== tefu (Serine/threonine-protein kinase ATM) in Drosophila melanogaster ==

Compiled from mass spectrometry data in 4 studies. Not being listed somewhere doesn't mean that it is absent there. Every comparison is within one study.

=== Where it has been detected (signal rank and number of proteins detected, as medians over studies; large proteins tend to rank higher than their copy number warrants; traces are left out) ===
- S2R+ cells  rank 2400 of 4200 (1 study)

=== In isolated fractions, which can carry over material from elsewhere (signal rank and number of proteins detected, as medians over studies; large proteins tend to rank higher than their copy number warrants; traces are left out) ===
- embryo, nuclear matrix  rank 290 of 1300 (1 study)
- embryo, nucleus  rank 740 of 3600 (1 study)
- Kc167 cells, nucleus  rank 770 of 3600 (1 study)